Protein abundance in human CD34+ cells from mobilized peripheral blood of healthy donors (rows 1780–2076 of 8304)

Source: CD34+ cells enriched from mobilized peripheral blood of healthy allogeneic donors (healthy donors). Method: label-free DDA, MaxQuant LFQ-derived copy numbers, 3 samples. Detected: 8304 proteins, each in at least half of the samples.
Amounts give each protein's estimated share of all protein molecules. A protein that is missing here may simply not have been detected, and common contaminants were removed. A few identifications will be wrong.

Gene	Protein id	Abundance (ppm)
MRPL37	Q9BZE1	4.7
MRPL44	Q9H9J2	4.7
APPL1	Q9UKG1	4.7
MRPS27	Q92552	4.7
VPS26B	Q4G0F5	4.7
AP2B1	P63010	4.6
GORASP2	Q9H8Y8	4.6
AP2A1	O95782	4.6
RAB27A	P51159	4.6
APOO	Q9BUR5	4.6
RIDA	P52758	4.6
MRPL14	Q6P1L8	4.6
CHID1	Q9BWS9	4.6
RAP1GDS1	P52306	4.6
MRPL22	Q9NWU5	4.6
SLC25A4	P12235	4.6
RAB32	Q13637	4.6
EPS15	P42566	4.6
APIP	Q96GX9	4.6
PYM1	Q9BRP8	4.6
MRPL43	Q8N983	4.6
MTREX	P42285	4.6
MRPS11	P82912	4.6
GLB1	P16278	4.6
IRF2BP2	Q7Z5L9	4.6
TUBA8	Q9NY65	4.6
ACAP1	Q15027	4.6
STK10	O94804	4.6
NRAS	P01111	4.6
SAP30BP	Q9UHR5	4.5
ACTG2	P63267	4.5
SMNDC1	O75940	4.5
BST2	Q10589	4.5
RBM42	Q9BTD8	4.5
SURF4	O15260	4.5
SDR39U1	Q9NRG7	4.5
DDX50	Q9BQ39	4.5
ISOC2	Q96AB3	4.5
ACO1	P21399	4.5
SHMT1	P34896	4.5
ACY1	Q03154	4.5
CAPN2	P17655	4.5
ARRB2	P32121	4.5
KIF5B	P33176	4.5
FKBP8	Q14318	4.5
ARL6IP1	Q15041	4.5
RRP1	P56182	4.5
MIEN1	Q9BRT3	4.5
ATP6V1G1	O75348	4.5
PCCA	P05165	4.5
FKBP11	Q9NYL4	4.5
PPAT	Q06203	4.5
BPNT1	O95861	4.5
SERPINH1	P50454	4.5
PPP4C	P60510	4.4
CSDE1	O75534	4.4
SH3BP1	Q9Y3L3	4.4
ARL2BP	Q9Y2Y0	4.4
THEM6	Q8WUY1	4.4
PLP2	Q04941	4.4
IK	Q13123	4.4
APOC3	P02656	4.4
METTL3	Q86U44	4.4
TOP2A	P11388	4.4
FLI1	Q01543	4.4
EIF4G1	Q04637	4.4
CDK11B	P21127	4.4
COMMD9	Q9P000	4.4
APBB1IP	Q7Z5R6	4.4
ZC3HAV1	Q7Z2W4	4.4
MTX1	Q13505	4.4
RRP9	O43818	4.4
PF4	P02776	4.4
RANBP3	Q9H6Z4	4.4
CHMP4A	Q9BY43	4.4
RAP1A	P62834	4.4
RPRD1A	Q96P16	4.4
CSTF1	Q05048	4.4
COQ9	O75208	4.4
NUP37	Q8NFH4	4.4
RNF114	Q9Y508	4.4
CHCHD4	Q8N4Q1	4.4
SSU72	Q9NP77	4.4
ATAD1	Q8NBU5	4.4
TRNT1	Q96Q11	4.3
CUTC	Q9NTM9	4.3
BLOC1S2	Q6QNY1	4.3
LAGE3	Q14657	4.3
CSTF3	Q12996	4.3
CRLF3	Q8IUI8	4.3
SERF2	P84101	4.3
COMMD2	Q86X83	4.3
MGST1	P10620	4.3
DNAJC19	Q96DA6	4.3
PTGES2	Q9H7Z7	4.3
SYNGR2	O43760	4.3
MECP2	P51608	4.3
STXBP2	Q15833	4.3
IMP3	Q9NV31	4.3
CUL3	Q13618	4.3
HACD3	Q9P035	4.3
THOP1	P52888	4.3
ARMC10	Q8N2F6	4.3
ASF1A	Q9Y294	4.3
CHORDC1	Q9UHD1	4.3
SRP54	P61011	4.3
XPO7	Q9UIA9	4.3
YKT6	O15498	4.3
TMEM97	Q5BJF2	4.3
BIN1	O00499	4.3
FUNDC2	Q9BWH2	4.3
RASSF2	P50749	4.2
XPOT	O43592	4.2
TUBG1	P23258	4.2
CAST	P20810	4.2
TNFAIP8L2	Q6P589	4.2
CLPP	Q16740	4.2
EIF4EBP1	Q13541	4.2
C11orf68	Q9H3H3	4.2
PLAA	Q9Y263	4.2
POLR2G	P62487	4.2
RAB34	Q9BZG1	4.2
RBM22	Q9NW64	4.2
GTF2B	Q00403	4.2
GCDH	Q92947	4.2
CD34	P28906	4.2
GNS	P15586	4.2
EIF4G2	P78344	4.2
ACSF2	Q96CM8	4.2
MRPS7	Q9Y2R9	4.2
ARHGAP15	Q53QZ3	4.2
CCDC6	Q16204	4.2
GLYR1	Q49A26	4.2
CPSF2	Q9P2I0	4.2
RELA	Q04206	4.1
RCN2	Q14257	4.1
RUNX1	Q01196	4.1
LDB1	Q86U70	4.1
MAPKAPK2	P49137	4.1
KRR1	Q13601	4.1
NME3	Q13232	4.1
RAB27B	O00194	4.1
METTL26	Q96S19	4.1
SPTLC2	O15270	4.1
UBR7	Q8N806	4.1
MAP4	P27816	4.1
NUP62	P37198	4.1
DPYD	Q12882	4.1
TRIM21	P19474	4.1
F13A1	P00488	4.1
AP1S2	P56377	4.1
GADD45GIP1	Q8TAE8	4.1
COA3	Q9Y2R0	4.1
MSRA	Q9UJ68	4.1
UBFD1	O14562	4.1
MRPS16	Q9Y3D3	4.1
CYFIP1	Q7L576	4.1
SDHC	Q99643	4.1
CD99	P14209	4.1
FTO	Q9C0B1	4.1
MYBBP1A	Q9BQG0	4.1
PSME3IP1	Q9GZU8	4.1
DYNC1I2	Q13409	4.1
CMAS	Q8NFW8	4.1
TBXAS1	P24557	4.1
HLA-C	P10321	4
SNX1	Q13596	4
SPRYD4	Q8WW59	4
TMX3	Q96JJ7	4
CDK2AP1	O14519	4
RTF1	Q92541	4
LIMD2	Q9BT23	4
ANXA13	P27216	4
NENF	Q9UMX5	4
LIG3	P49916	4
FAF2	Q96CS3	4
TBL1X	O60907	4
LYSMD2	Q8IV50	4
PLGRKT	Q9HBL7	4
PPIE	Q9UNP9	4
CFAP20	Q9Y6A4	4
CBR3	O75828	4
RNASE2	P10153	4
PNKP	Q96T60	4
MRPS18B	Q9Y676	4
ADRM1	Q16186	4
ATP6V1C1	P21283	4
SBDS	Q9Y3A5	4
CD2AP	Q9Y5K6	4
MRPL39	Q9NYK5	4
NT5C2	P49902	4
POLD4	Q9HCU8	4
PTGS1	P23219	4
LRRC40	Q9H9A6	4
GATD1	Q8NB37	4
UFL1	O94874	4
MRPL1	Q9BYD6	3.9
PES1	O00541	3.9
BDH1	Q02338	3.9
BRCC3	P46736	3.9
LIMS1	P48059	3.9
NUP98	P52948	3.9
TMEM126A	Q9H061	3.9
THOC1	Q96FV9	3.9
LARP7	Q4G0J3	3.9
TTC1	Q99614	3.9
MAP2K2	P36507	3.9
DEF6	Q9H4E7	3.9
NUP155	O75694	3.9
EIF2A	Q9BY44	3.9
ETFDH	Q16134	3.9
AKR1B15	C9JRZ8	3.9
SRP19	P09132	3.9
POLDIP2	Q9Y2S7	3.9
SUMF2	Q8NBJ7	3.9
ARFGAP2	Q8N6H7	3.9
RASAL3	Q86YV0	3.9
DNAJB6	O75190	3.9
CYRIA	Q9H0Q0	3.9
MRPL41	Q8IXM3	3.9
UBXN7	O94888	3.9
LSM14A	Q8ND56	3.9
COPS6	Q7L5N1	3.9
NBN	O60934	3.9
STRN	O43815	3.9
RPE	Q96AT9	3.9
SELENOF	O60613	3.9
NCKAP1L	P55160	3.9
IPO7	O95373	3.9
CRYGD	P07320	3.9
BABAM1	Q9NWV8	3.9
PIK3R1	P27986	3.9
ADNP	Q9H2P0	3.9
NEK9	Q8TD19	3.9
UFD1	Q92890	3.9
ALDH7A1	P49419	3.8
MSRB3	Q8IXL7	3.8
GATAD2A	Q86YP4	3.8
MMAB	Q96EY8	3.8
WTAP	Q15007	3.8
SCARB2	Q14108	3.8
PPIL4	Q8WUA2	3.8
GRWD1	Q9BQ67	3.8
OARD1	Q9Y530	3.8
SH3GLB2	Q9NR46	3.8
POLR1D	P0DPB6	3.8
FAM120A	Q9NZB2	3.8
LXN	Q9BS40	3.8
SPAG7	O75391	3.8
BCL2L13	Q9BXK5	3.8
TAOK3	Q9H2K8	3.8
DPM3	Q9P2X0	3.8
RNASE3	P12724	3.8
GTPBP4	Q9BZE4	3.8
CPVL	Q9H3G5	3.8
BCKDHB	P21953	3.8
DBT	P11182	3.8
UBQLN1	Q9UMX0	3.8
IRF2BP1	Q8IU81	3.8
CD2BP2	O95400	3.8
SMARCC1	Q92922	3.8
MYH10	P35580	3.8
GNL3	Q9BVP2	3.8
CDC73	Q6P1J9	3.8
NUP133	Q8WUM0	3.8
LNPEP	Q9UIQ6	3.8
CD44	P16070	3.8
ADD3	Q9UEY8	3.8
COX20	Q5RI15	3.8
GHITM	Q9H3K2	3.8
NUP205	Q92621	3.8
LHPP	Q9H008	3.8
SPTLC1	O15269	3.8
APOD	P05090	3.8
AK4	P27144	3.8
FUCA1	P04066	3.8
MRPL34	Q9BQ48	3.8
POLR2B	P30876	3.8
TP53BP1	Q12888	3.8
TIMM50	Q3ZCQ8	3.8
FBP1	P09467	3.8
RBBP9	O75884	3.7
MRPL58	Q14197	3.7
GUK1	Q16774	3.7
SCAMP3	O14828	3.7
ADD1	P35611	3.7
MRPL47	Q9HD33	3.7
RPIA	P49247	3.7
HDHD3	Q9BSH5	3.7
NADK2	Q4G0N4	3.7
RRP1B	Q14684	3.7
ZNF22	P17026	3.7
PECAM1	P16284	3.7
EPDR1	Q9UM22	3.7
MRPL15	Q9P015	3.7
HPF1	Q9NWY4	3.7
CDIPT	O14735	3.7